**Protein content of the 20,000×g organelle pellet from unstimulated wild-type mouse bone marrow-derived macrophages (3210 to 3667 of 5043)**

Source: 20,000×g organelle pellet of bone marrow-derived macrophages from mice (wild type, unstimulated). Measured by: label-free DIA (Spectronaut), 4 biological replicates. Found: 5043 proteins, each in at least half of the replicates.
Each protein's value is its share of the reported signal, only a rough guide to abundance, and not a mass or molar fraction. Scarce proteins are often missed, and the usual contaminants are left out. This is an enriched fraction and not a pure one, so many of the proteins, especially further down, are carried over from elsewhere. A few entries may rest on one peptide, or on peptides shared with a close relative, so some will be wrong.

Rank	Symbol	Protein	Share (ppm)
3210	Slc8a1	Sodium/calcium exchanger 1	23
3211	Ilf2	Interleukin enhancer-binding factor 2	23
3212	Arsb	Arylsulfatase B	23
3213	Ttc9c	Tetratricopeptide repeat protein 9C	23
3214	Cul4a	Cullin-4A	23
3215	Lyrm4	LYR motif-containing protein 4	23
3216	Nuggc	Nuclear GTPase SLIP-GC	23
3217	Mia2	Melanoma inhibitory activity protein 2	23
3218	Ndufa11	NADH dehydrogenase [ubiquinone] 1 alpha subcomplex subunit 11	23
3219	Nos2	Nitric oxide synthase, inducible	23
3220	Hps5	BLOC-2 complex member HPS5	23
3221	Zc2hc1a	Zinc finger C2HC domain-containing protein 1A	23
3222	Cers5	Ceramide synthase 5	23
3223	Mvb12a	Multivesicular body subunit 12A	23
3224	Ift22	Intraflagellar transport protein 22 homolog	23
3225	Il10rb	Interleukin-10 receptor subunit beta	23
3226	Nup50	Nuclear pore complex protein Nup50	23
3227	Eif1ad	Probable RNA-binding protein EIF1AD	23
3228	Egln1	Egl nine homolog 1	23
3229	Eif3j1	Eukaryotic translation initiation factor 3 subunit J-A	23
3230	Ndufa9	NADH dehydrogenase [ubiquinone] 1 alpha subcomplex subunit 9, mitochondrial	23
3231	Ktn1	Kinectin	23
3232	Usp18	Ubl carboxyl-terminal hydrolase 18	23
3233	Map3k2	Mitogen-activated protein kinase kinase kinase 2	23
3234	Pum2	Pumilio homolog 2	23
3235	Mtnd4	NADH-ubiquinone oxidoreductase chain 4	23
3236	Fgd4	FYVE, RhoGEF and PH domain-containing protein 4	23
3237	Rhot1	Mitochondrial Rho GTPase 1	23
3238	Slc39a10	Zinc transporter ZIP10	23
3239	Papola	Poly(A) polymerase alpha	23
3240	Pip4p1	Type 1 phosphatidylinositol 4,5-bisphosphate 4-phosphatase	23
3241	Slc25a20	Mitochondrial carnitine/acylcarnitine carrier protein	23
3242	Mcu	Calcium uniporter protein, mitochondrial	23
3243	Bloc1s4	Biogenesis of lysosome-related organelles complex 1 subunit 4	23
3244	Ptgr2	Prostaglandin reductase 2	23
3245	Plxdc1	Plexin domain-containing protein 1	23
3246	Trip4	Activating signal cointegrator 1	23
3247	Spp1	Osteopontin	23
3248	Plekhf1	Pleckstrin homology domain-containing family F member 1	23
3249	Rrm2	Ribonucleoside-diphosphate reductase subunit M2	23
3250	Cers6	Ceramide synthase 6	23
3251	Prorsd1	Prolyl-tRNA synthetase associated domain-containing protein 1	23
3252	Numa1	Nuclear mitotic apparatus protein 1	22
3253	Smarce1	SWI/SNF-related matrix-associated actin-dependent regulator of chromatin subfamily E member 1	22
3254	Anapc5	Anaphase-promoting complex subunit 5	22
3255	Atp6ap2	Renin receptor	22
3256	Cemip2	Cell surface hyaluronidase	22
3257	Prcp	Lysosomal Pro-X carboxypeptidase	22
3258	Ndufb8	NADH dehydrogenase [ubiquinone] 1 beta subcomplex subunit 8, mitochondrial	22
3259	Pclaf	PCNA-associated factor	22
3260	Plpbp	Pyridoxal phosphate homeostasis protein	22
3261	Tor1aip2	Torsin-1A-interacting protein 2	22
3262	Cln8	Protein CLN8	22
3263	Cd151	CD151 antigen	22
3264	Inpp5f	Phosphatidylinositide phosphatase SAC2	22
3265	Mcrip1	Mapk-regulated corepressor-interacting protein 1	22
3266	Usp19	Ubiquitin carboxyl-terminal hydrolase 19	22
3267	Slc25a22	Mitochondrial glutamate carrier 1	22
3268	Ccs	Copper chaperone for superoxide dismutase	22
3269	Clcn5	H(+)/Cl(-) exchange transporter 5	22
3270	Mtmr1	Phosphatidylinositol-3-phosphate phosphatase MTMR1	22
3271	Smcr8	Guanine nucleotide exchange protein SMCR8	22
3272	Srsf5	Serine/arginine-rich splicing factor 5	22
3273	Ube2j1	Ubiquitin-conjugating enzyme E2 J1	22
3274	Pxk	PX domain-containing protein kinase-like protein	22
3275	Wdr62	WD repeat-containing protein 62	22
3276	Xrn1	5'-3' exoribonuclease 1	22
3277	Aarsd1	Alanyl-tRNA editing protein Aarsd1	22
3278	Tmem192	Transmembrane protein 192	22
3279	Fam111a	Serine protease FAM111A	22
3280	Ankrd52	Serine/threonine-protein phosphatase 6 regulatory ankyrin repeat subunit C	22
3281	Stard3nl	STARD3 N-terminal-like protein	22
3282	Atg12	Ubiquitin-like protein ATG12	22
3283	Dr1	Protein Dr1	22
3284	Shisa7	Protein shisa-7	22
3285	Ppm1h	Protein phosphatase 1H	22
3286	Cnpy4	Protein canopy homolog 4	22
3287	Mertk	Tyrosine-protein kinase Mer	22
3288	Pla2g15	Lysosomal phospholipase A and acyltransferase	22
3289	Bud31	Protein BUD31 homolog	22
3290	Gins2	DNA replication complex GINS protein PSF2	22
3291	Cacul1	CDK2-associated and cullin domain-containing protein 1	22
3292	Rell1	RELT-like protein 1	22
3293	Tap2	Antigen peptide transporter 2	22
3294	Tiam1	Rho guanine nucleotide exchange factor TIAM1	22
3295	Nle1	Notchless protein homolog 1	22
3296	Cwc22	Pre-mRNA-splicing factor CWC22 homolog	22
3297	Ikbke	Inhibitor of nuclear factor kappa-B kinase subunit epsilon	22
3298	Cmip	C-Maf-inducing protein	22
3299	Etfdh	Electron transfer flavoprotein-ubiquinone oxidoreductase, mitochondrial	22
3300	Ints7	Integrator complex subunit 7	22
3301	Rbm7	RNA-binding protein 7	22
3302	Slc2a3	Solute carrier family 2, facilitated glucose transporter member 3	22
3303	Herpud1	Homocysteine-responsive endoplasmic reticulum-resident ubiquitin-like domain member 1 protein	22
3304	Arl2	ADP-ribosylation factor-like protein 2	22
3305	Mea1	Male-enhanced antigen 1	22
3306	Mlst8	Target of rapamycin complex subunit LST8	22
3307	Raet1e	Retinoic acid early-inducible protein 1-epsilon	22
3308	Nup54	Nuclear pore complex protein Nup54	22
3309	Mrps27	Small ribosomal subunit protein mS27	22
3310	Cerk	Ceramide kinase	22
3311	Mgst1	Microsomal glutathione S-transferase 1	22
3312	Pik3cd	Phosphatidylinositol 4,5-bisphosphate 3-kinase catalytic subunit delta isoform	22
3313	Hspa1b/Hspa1a	Heat shock 70 kDa protein 1B	22
3314	Ccm2	Cerebral cavernous malformations protein 2 homolog	22
3315	Gamt	Guanidinoacetate N-methyltransferase	21
3316	Rai14	Ankycorbin	21
3317	Spire2	Protein spire homolog 2	21
3318	Anks1a	Ankyrin repeat and SAM domain-containing protein 1A	21
3319	Rcsd1	CapZ-interacting protein	21
3320	Cxcr4	C-X-C chemokine receptor type 4	21
3321	Stam	Signal transducing adapter molecule 1	21
3322	Hcar2	Hydroxycarboxylic acid receptor 2	21
3323	Flrt2	Leucine-rich repeat transmembrane protein FLRT2	21
3324	Ptpn9	Tyrosine-protein phosphatase non-receptor type 9	21
3325	Lmnb2	Lamin-B2	21
3326	Ugdh	UDP-glucose 6-dehydrogenase	21
3327	Ctdp1	RNA polymerase II subunit A C-terminal domain phosphatase	21
3328	Spast	Spastin	21
3329	Ccdc88a	Girdin	21
3330	Scarb2	Lysosome membrane protein 2	21
3331	Tor4a	Torsin-4A	21
3332	Nudt16	U8 snoRNA-decapping enzyme	21
3333	Wdr6	tRNA (34-2'-O)-methyltransferase regulator WDR6	21
3334	Trappc11	Trafficking protein particle complex subunit 11	21
3335	Synrg	Synergin gamma	21
3336	Eif2b1	Translation initiation factor eIF2B subunit alpha	21
3337	Lgals3bp	Galectin-3-binding protein	21
3338	Llgl1	Lethal(2) giant larvae protein homolog 1	21
3339	Tex264	Testis-expressed protein 264 homolog	21
3340	Serpinb8	Serpin B8	21
3341	Eef1akmt4-Ece2/Eef1akmt4	EEF1AKMT4-ECE2 readthrough transcript protein	21
3342	Stn1	CST complex subunit STN1	21
3343	Coa3	Cytochrome c oxidase assembly factor 3 homolog, mitochondrial	21
3344	Nav1	Neuron navigator 1	21
3345	Maea	E3 ubiquitin-protein transferase MAEA	21
3346	Nfu1	NFU1 iron-sulfur cluster scaffold homolog, mitochondrial	21
3347	Ggh	Gamma-glutamyl hydrolase	21
3348	Tubgcp2	Gamma-tubulin complex component 2	21
3349	Cdc23	Cell division cycle protein 23 homolog	21
3350	Ipo13	Importin-13	21
3351	Rpap1	RNA polymerase II-associated protein 1	21
3352	Mtch1	Mitochondrial carrier homolog 1	21
3353	Ppp2r1b	Serine/threonine-protein phosphatase 2A 65 kDa regulatory subunit A beta isoform	21
3354	Abcb7	Iron-sulfur clusters transporter ABCB7, mitochondrial	21
3355	Armh3	Armadillo-like helical domain-containing protein 3	21
3356	Lmbrd1	Lysosomal cobalamin transport escort protein LMBD1	21
3357	Akap8l	A-kinase anchor protein 8-like	21
3358	Slc38a7	Sodium-coupled neutral amino acid transporter 7	21
3359	Kifap3	Kinesin-associated protein 3	21
3360	Tbc1d2b	TBC1 domain family member 2B	21
3361	Cdh1	Cadherin-1	21
3362	Nek6	Serine/threonine-protein kinase Nek6	21
3363	Frmd4b	FERM domain-containing protein 4B	21
3364	Fundc2	FUN14 domain-containing protein 2	21
3365	Msh2	DNA mismatch repair protein Msh2	21
3366	Actl6a	Actin-like protein 6A	21
3367	Sf3a1	Splicing factor 3A subunit 1	21
3368	Faf2	FAS-associated factor 2	21
3369	Ormdl1	ORM1-like protein 1	21
3370	Enoph1	Enolase-phosphatase E1	21
3371	Mrpl39	Large ribosomal subunit protein mL39	21
3372	Ptgfrn	Prostaglandin F2 receptor negative regulator	21
3373	Snip1	Smad nuclear-interacting protein 1	20
3374	Rtf1	RNA polymerase-associated protein RTF1 homolog	20
3375	Smchd1	Structural maintenance of chromosomes flexible hinge domain-containing protein 1	20
3376	Ckap2l	Cytoskeleton-associated protein 2-like	20
3377	Ranbp9	Ran-binding protein 9	20
3378	Dbr1	Lariat debranching enzyme	20
3379	Mthfd2	Bifunctional methylenetetrahydrofolate dehydrogenase/cyclohydrolase, mitochondrial	20
3380	Impact	Protein IMPACT	20
3381	Aagab	Alpha- and gamma-adaptin-binding protein p34	20
3382	Snx24	Sorting nexin-24	20
3383	Arpc1a	Actin-related protein 2/3 complex subunit 1A	20
3384	Pds5a	Sister chromatid cohesion protein PDS5 homolog A	20
3385	Tbc1d13	TBC1 domain family member 13	20
3386	Syne2	Nesprin-2	20
3387	Trim56	E3 ubiquitin-protein ligase TRIM56	20
3388	Nes	Nestin	20
3389	Celsr3	Cadherin EGF LAG seven-pass G-type receptor 3	20
3390	Thada	tRNA (32-2'-O)-methyltransferase regulator THADA	20
3391	H1-0	Histone H1.0	20
3392	Rnf31	E3 ubiquitin-protein ligase RNF31	20
3393	Naa20	N-alpha-acetyltransferase 20	20
3394	Pnpt1	Polyribonucleotide nucleotidyltransferase 1, mitochondrial	20
3395	Clcn7	H(+)/Cl(-) exchange transporter 7	20
3396	Mmp12	Macrophage metalloelastase	20
3397	Ptms	Parathymosin	20
3398	Klhdc4	Kelch domain-containing protein 4	20
3399	Tmem214	Transmembrane protein 214	20
3400	Usp10	Ubiquitin carboxyl-terminal hydrolase 10	20
3401	Vps33b	Vacuolar protein sorting-associated protein 33B	20
3402	Cnih4	Protein cornichon homolog 4	20
3403	Atg4b	Cysteine protease ATG4B	20
3404	Clec5a	C-type lectin domain family 5 member A	20
3405	Nop2	28S rRNA (cytosine-C(5))-methyltransferase	20
3406	Hsdl2	Hydroxysteroid dehydrogenase-like protein 2	20
3407	Tor3a	Torsin-3A	20
3408	C3	Complement C3	20
3409	Orai1	Calcium release-activated calcium channel protein 1	20
3410	Mib1	E3 ubiquitin-protein ligase MIB1	20
3411	Abca7	ATP-binding cassette sub-family A member 7	20
3412	Nhsl3	NHS-like protein 3	20
3413	Galc	Galactocerebrosidase	20
3414	Sft2d2	Vesicle transport protein SFT2B	20
3415	Sun2	SUN domain-containing protein 2	20
3416	Dnase2	Deoxyribonuclease-2-alpha	20
3417	Rnf25	E3 ubiquitin-protein ligase RNF25	20
3418	Commd8	COMM domain-containing protein 8	20
3419	Decr2	Peroxisomal 2,4-dienoyl-CoA reductase [(3E)-enoyl-CoA-producing]	20
3420	Cops7b	COP9 signalosome complex subunit 7b	20
3421	Prkci	Protein kinase C iota type	20
3422	Smc3	Structural maintenance of chromosomes protein 3	20
3423	Arln	Sarcoplasmic/endoplasmic reticulum calcium ATPase regulator ARLN	20
3424	Smpdl3a	Cyclic GMP-AMP phosphodiesterase SMPDL3A	20
3425	Dnaaf5	Dynein axonemal assembly factor 5	20
3426	Psmd10	26S proteasome non-ATPase regulatory subunit 10	20
3427	Aftph	Aftiphilin	20
3428	Ddx46	Probable ATP-dependent RNA helicase DDX46	20
3429	Kif3b	Kinesin-like protein KIF3B	20
3430	Traf7	E3 ubiquitin-protein ligase TRAF7	20
3431	Il2rg	Cytokine receptor common subunit gamma	20
3432	Cst3	Cystatin-C	20
3433	Nipsnap3b	Protein NipSnap homolog 3B	20
3434	Mpp7	MAGUK p55 subfamily member 7	20
3435	Paip1	Polyadenylate-binding protein-interacting protein 1	20
3436	Vamp4	Vesicle-associated membrane protein 4	20
3437	Pex11b	Peroxisomal membrane protein 11B	20
3438	Apool	MICOS complex subunit Mic27	20
3439	Rbm43	RNA-binding protein 43	20
3440	Exosc9	Exosome complex component RRP45	20
3441	Slc7a6	Y+L amino acid transporter 2	20
3442	Ppfia3	Liprin-alpha-3	20
3443	Ubxn6	UBX domain-containing protein 6	20
3444	Mfge8	Lactadherin	20
3445	Ube2g1	Ubiquitin-conjugating enzyme E2 G1	19
3446	Sbno1	Protein strawberry notch homolog 1	19
3447	Ankrd28	Serine/threonine-protein phosphatase 6 regulatory ankyrin repeat subunit A	19
3448	Stx17	Syntaxin-17	19
3449	Dvl2	Segment polarity protein dishevelled homolog DVL-2	19
3450	U2surp	U2 snRNP-associated SURP motif-containing protein	19
3451	Bysl	Bystin	19
3452	Nfs1	Cysteine desulfurase	19
3453	Clcc1	Chloride channel CLIC-like protein 1	19
3454	Ctdsp2	Carboxy-terminal domain RNA polymerase II polypeptide A small phosphatase 2	19
3455	Skic8	Superkiller complex protein 8	19
3456	Hspa13	Heat shock 70 kDa protein 13	19
3457	Cbx1	Chromobox protein homolog 1	19
3458	Rps6kb2	Ribosomal protein S6 kinase beta-2	19
3459	Plekha2	Pleckstrin homology domain-containing family A member 2	19
3460	Ube2t	Ubiquitin-conjugating enzyme E2 T	19
3461	Man2a1	Alpha-mannosidase 2	19
3462	Zbp1	Z-DNA-binding protein 1	19
3463	Cpsf3	Cleavage and polyadenylation specificity factor subunit 3	19
3464	Atl2	Atlastin-2	19
3465	Rcn2	Reticulocalbin-2	19
3466	Hdhd2	Haloacid dehalogenase-like hydrolase domain-containing protein 2	19
3467	Slc43a3	Equilibrative nucleobase transporter 1	19
3468	Aaas	Aladin	19
3469	Phkg2	Phosphorylase b kinase gamma catalytic chain, liver/testis isoform	19
3470	Ssu72	RNA polymerase II subunit A C-terminal domain phosphatase SSU72	19
3471	Nol6	Nucleolar protein 6	19
3472	Map3k3	Mitogen-activated protein kinase kinase kinase 3	19
3473	Chmp2b	Charged multivesicular body protein 2b	19
3474	Tbxas1	Thromboxane-A synthase	19
3475	Ppil2	RING-type E3 ubiquitin-protein ligase PPIL2	19
3476	Mrps26	Small ribosomal subunit protein mS26	19
3477	Hypk	Huntingtin-interacting protein K	19
3478	Nop16	Nucleolar protein 16	19
3479	Scd2	Stearoyl-CoA desaturase 2	19
3480	Mrtfb	Myocardin-related transcription factor B	19
3481	Ptpmt1	Phosphatidylglycerophosphatase and protein-tyrosine phosphatase 1	19
3482	Gadd45gip1	Large ribosomal subunit protein mL64	19
3483	Ankrd46	Ankyrin repeat domain-containing protein 46	19
3484	Seh1l	Nucleoporin SEH1	19
3485	Cnot2	CCR4-NOT transcription complex subunit 2	19
3486	Sharpin	Sharpin	19
3487	Dnajc1	DnaJ homolog subfamily C member 1	19
3488	Afg2a	ATPase family gene 2 protein homolog A	19
3489	Gys1	Glycogen [starch] synthase, muscle	19
3490	Ankzf1	tRNA endonuclease ANKZF1	19
3491	Prkx	cAMP-dependent protein kinase catalytic subunit PRKX	19
3492	Cask	Peripheral plasma membrane protein CASK	19
3493	Creld2	Protein disulfide isomerase Creld2	19
3494	Ankmy2	Ankyrin repeat and MYND domain-containing protein 2	19
3495	Snupn	Snurportin-1	19
3496	Dyrk1a/Dyrk1b	Dual specificity tyrosine-phosphorylation-regulated kinase 1A	19
3497	Emc10	ER membrane protein complex subunit 10	19
3498	Mrps7	Small ribosomal subunit protein uS7m	19
3499	Rnf19b	E3 ubiquitin-protein ligase RNF19B	19
3500	Ppfia2	Liprin-alpha-2	19
3501	Slc9a1	Sodium/hydrogen exchanger 1	19
3502	Dcps	m7GpppX diphosphatase	19
3503	Rrp1	Ribosomal RNA processing protein 1 homolog A	19
3504	Fam91a1	Protein FAM91A1	19
3505	Ndufa7	NADH dehydrogenase [ubiquinone] 1 alpha subcomplex subunit 7	19
3506	Rabif	Guanine nucleotide exchange factor MSS4	19
3507	Ensa	Alpha-endosulfine	19
3508	Scamp1	Secretory carrier-associated membrane protein 1	19
3509	Chlsn	Cholesin	19
3510	Churc1	Protein Churchill	19
3511	Thrap3	Thyroid hormone receptor-associated protein 3	19
3512	Nup35	Nucleoporin NUP35	18
3513	Trim26	Tripartite motif-containing protein 26	18
3514	Wdr7	WD repeat-containing protein 7	18
3515	Afg3l2	Mitochondrial inner membrane m-AAA protease component AFG3L2	18
3516	Nudt21	Cleavage and polyadenylation specificity factor subunit 5	18
3517	Atad3a	ATPase family AAA domain-containing protein 3A	18
3518	Cetn2	Centrin-2	18
3519	Arf2	ADP-ribosylation factor 2	18
3520	Mycbp2	E3 ubiquitin-protein ligase MYCBP2	18
3521	Ccdc12	Coiled-coil domain-containing protein 12	18
3522	Ubtf	Nucleolar transcription factor 1	18
3523	Junb	Transcription factor JunB	18
3524	P2rx4	P2X purinoceptor 4	18
3525	H2-Aa	H-2 class II histocompatibility antigen, A-B alpha chain	18
3526	Lman2l	VIP36-like protein	18
3527	Serf2	Small EDRK-rich factor 2	18
3528	Notch1	Neurogenic locus notch homolog protein 1	18
3529	Prkaca	cAMP-dependent protein kinase catalytic subunit alpha	18
3530	Cetn3	Centrin-3	18
3531	Tlr6	Toll-like receptor 6	18
3532	Lrrc8a	Volume-regulated anion channel subunit LRRC8A	18
3533	Rras2	Ras-related protein R-Ras2	18
3534	Ptafr	Platelet-activating factor receptor	18
3535	Odr4	Protein odr-4 homolog	18
3536	Mmut	Methylmalonyl-CoA mutase, mitochondrial	18
3537	Pikfyve	1-phosphatidylinositol 3-phosphate 5-kinase	18
3538	Vps53	Vacuolar protein sorting-associated protein 53 homolog	18
3539	Nqo1	NAD(P)H dehydrogenase [quinone] 1	18
3540	Gk	Glycerol kinase	18
3541	Acad9	Complex I assembly factor ACAD9, mitochondrial	18
3542	Pitpnm1	Membrane-associated phosphatidylinositol transfer protein 1	18
3543	Ccdc90b/Mcur1	Coiled-coil domain-containing protein 90B, mitochondrial	18
3544	Agk	Acylglycerol kinase, mitochondrial	18
3545	Meak7	MTOR-associated protein MEAK7	18
3546	Fbxo4	F-box only protein 4	18
3547	Mia3	Transport and Golgi organization protein 1 homolog	18
3548	Fuca1	Tissue alpha-L-fucosidase	18
3549	Prkd3	Serine/threonine-protein kinase D3	18
3550	Glrx5	Glutaredoxin-related protein 5, mitochondrial	18
3551	Ubxn4	UBX domain-containing protein 4	18
3552	Gorasp2	Golgi reassembly-stacking protein 2	18
3553	Nckipsd	NCK-interacting protein with SH3 domain	18
3554	Dlgap4	Disks large-associated protein 4	18
3555	Ppih	Peptidyl-prolyl cis-trans isomerase H	18
3556	Ndufa12	NADH dehydrogenase [ubiquinone] 1 alpha subcomplex subunit 12	18
3557	Nudcd1	NudC domain-containing protein 1	18
3558	Cnpy3	Protein canopy homolog 3	18
3559	Abhd5	1-acylglycerol-3-phosphate O-acyltransferase ABHD5	18
3560	Aven	Cell death regulator Aven	18
3561	Mrps5	Small ribosomal subunit protein uS5m	18
3562	Becn1	Beclin-1	18
3563	Pdhx	Pyruvate dehydrogenase protein X component, mitochondrial	18
3564	Saraf	Store-operated calcium entry-associated regulatory factor	18
3565	Tcerg1	Transcription elongation regulator 1	18
3566	Eefsec	Selenocysteine-specific elongation factor	18
3567	Ufl1	E3 UFM1-protein ligase 1	18
3568	Cpt2	Carnitine O-palmitoyltransferase 2, mitochondrial	18
3569	Cnot3	CCR4-NOT transcription complex subunit 3	18
3570	Galns	N-acetylgalactosamine-6-sulfatase	18
3571	Tbl2	Transducin beta-like protein 2	18
3572	Ophn1	Oligophrenin-1	18
3573	Tbrg4	FAST kinase domain-containing protein 4	18
3574	Selenok	Selenoprotein K	18
3575	Haus1	HAUS augmin-like complex subunit 1	18
3576	Pcyox1l	Prenylcysteine oxidase 1-like	18
3577	Slc7a6os	Probable RNA polymerase II nuclear localization protein SLC7A6OS	18
3578	Naa40	N-alpha-acetyltransferase 40	18
3579	Ano1/Ano2	Anoctamin-1	18
3580	Ndufb3	NADH dehydrogenase [ubiquinone] 1 beta subcomplex subunit 3	18
3581	Ndufv2	NADH dehydrogenase [ubiquinone] flavoprotein 2, mitochondrial	18
3582	Nmt2	Glycylpeptide N-tetradecanoyltransferase 2	18
3583	Mrps24	Small ribosomal subunit protein uS3m	18
3584	Bcap29	B-cell receptor-associated protein 29	18
3585	Otud4	OTU domain-containing protein 4	18
3586	Shank3	SH3 and multiple ankyrin repeat domains protein 3	18
3587	Bclaf1	Bcl-2-associated transcription factor 1	18
3588	Rfc4	Replication factor C subunit 4	18
3589	Sema4a	Semaphorin-4A	18
3590	Pola1	DNA polymerase alpha catalytic subunit	18
3591	Ccrl2	C-C chemokine receptor-like 2	18
3592	Lsr	Lipolysis-stimulated lipoprotein receptor	18
3593	Dhrs4	Dehydrogenase/reductase SDR family member 4	18
3594	Gins4	DNA replication complex GINS protein SLD5	18
3595	Vps37b	Vacuolar protein sorting-associated protein 37B	17
3596	Ptrh2	Peptidyl-tRNA hydrolase 2, mitochondrial	17
3597	Ssh2	Protein phosphatase Slingshot homolog 2	17
3598	Tbc1d23	TBC1 domain family member 23	17
3599	Cks2	Cyclin-dependent kinases regulatory subunit 2	17
3600	Atp7a	Copper-transporting ATPase 1	17
3601	Cdk5rap3	CDK5 regulatory subunit-associated protein 3	17
3602	Tacc3	Transforming acidic coiled-coil-containing protein 3	17
3603	Zfand6	AN1-type zinc finger protein 6	17
3604	Atp5mc2	ATP synthase F(0) complex subunit C2, mitochondrial	17
3605	Q9D937	Uncharacterized protein C11orf98 homolog	17
3606	Phf11a	PHD finger protein 11A	17
3607	Lsm1	U6 snRNA-associated Sm-like protein LSm1	17
3608	Slc39a1	Zinc transporter ZIP1	17
3609	Fam162a	Protein FAM162A	17
3610	Gde1	Glycerophosphodiester phosphodiesterase 1	17
3611	Ptcd3	Small ribosomal subunit protein mS39	17
3612	Cryl1	Lambda-crystallin homolog	17
3613	Stau1	Double-stranded RNA-binding protein Staufen homolog 1	17
3614	Ntpcr	Cancer-related nucleoside-triphosphatase homolog	17
3615	Slfn5	Schlafen family member 5	17
3616	Med22	Mediator of RNA polymerase II transcription subunit 22	17
3617	Trir	Telomerase RNA component interacting RNase	17
3618	Mapk8	Mitogen-activated protein kinase 8	17
3619	Mrps17	Small ribosomal subunit protein uS17m	17
3620	Pelp1	Proline-, glutamic acid- and leucine-rich protein 1	17
3621	Mrpl49	Large ribosomal subunit protein mL49	17
3622	Mitf	Microphthalmia-associated transcription factor	17
3623	Aim2	Interferon-inducible protein AIM2	17
3624	Serinc1	Serine incorporator 1	17
3625	Nop58	Nucleolar protein 58	17
3626	Ciapin1	Anamorsin	17
3627	Ube3b	Ubiquitin-protein ligase E3B	17
3628	Lancl1	Glutathione S-transferase LANCL1	17
3629	Lmf1	Lipase maturation factor 1	17
3630	Sf3b6	Splicing factor 3B subunit 6	17
3631	Nhlrc3	NHL repeat-containing protein 3	17
3632	Ralgapa2	Ral GTPase-activating protein subunit alpha-2	17
3633	Rin3	Ras and Rab interactor 3	17
3634	Mboat7	Membrane-bound acylglycerophosphatidylinositol O-acyltransferase MBOAT7	17
3635	Adk	Adenosine kinase	17
3636	Atp2a3	Sarcoplasmic/endoplasmic reticulum calcium ATPase 3	17
3637	Cacna1h	Voltage-dependent T-type calcium channel subunit alpha-1H	17
3638	Smarcb1	SWI/SNF-related matrix-associated actin-dependent regulator of chromatin subfamily B member 1	17
3639	Fas	Tumor necrosis factor receptor superfamily member 6	17
3640	Nmral1	NmrA-like family domain-containing protein 1	17
3641	Dap3	Small ribosomal subunit protein mS29	17
3642	Golga3	Golgin subfamily A member 3	17
3643	Elp5	Elongator complex protein 5	17
3644	Tcf25	Ribosome quality control complex subunit TCF25	17
3645	Retreg2	Reticulophagy regulator 2	17
3646	Mapk9	Mitogen-activated protein kinase 9	17
3647	Rapgef2	Rap guanine nucleotide exchange factor 2	17
3648	Oxa1l	Mitochondrial inner membrane protein OXA1L	17
3649	Ppp2r2d	Serine/threonine-protein phosphatase 2A 55 kDa regulatory subunit B delta isoform	17
3650	Kif1b	Kinesin-like protein KIF1B	17
3651	Vrk1	Serine/threonine-protein kinase VRK1	17
3652	Ubash3b	Ubiquitin-associated and SH3 domain-containing protein B	17
3653	Il3ra	Interleukin-3 receptor subunit alpha	17
3654	Acin1	Apoptotic chromatin condensation inducer in the nucleus	17
3655	Timm8a1	Mitochondrial import inner membrane translocase subunit Tim8 A	17
3656	Galnt2	Polypeptide N-acetylgalactosaminyltransferase 2	17
3657	Stx16	Syntaxin-16	17
3658	Rbm47	RNA-binding protein 47	17
3659	Glyr1	Cytokine-like nuclear factor N-PAC	17
3660	Katna1	Katanin p60 ATPase-containing subunit A1	16
3661	Tcp11l1	T-complex protein 11-like protein 1	16
3662	Cisd1	CDGSH iron-sulfur domain-containing protein 1	16
3663	Hspa2	Heat shock-related 70 kDa protein 2	16
3664	Map3k11	Mitogen-activated protein kinase kinase kinase 11	16
3665	Ate1	Arginyl-tRNA--protein transferase 1	16
3666	Rassf8	Ras association domain-containing protein 8	16
3667	Itgb3	Integrin beta-3	16